Danio rerio pmt, phosphoethanolamine N-methyltransferase

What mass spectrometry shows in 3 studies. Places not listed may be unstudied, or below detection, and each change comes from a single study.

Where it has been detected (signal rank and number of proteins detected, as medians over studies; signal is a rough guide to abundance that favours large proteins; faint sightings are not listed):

* liver — rank 230 of 3000 (2 studies, 140 to 320)
* PAC2 cells — rank 1600 of 6400 (1 study)

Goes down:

* day 28 (late stationary phase) vs day 4 (early exponential phase) [zebrafish PAC2 embryonic cell line cultured cells]: 2.4-fold (n=3)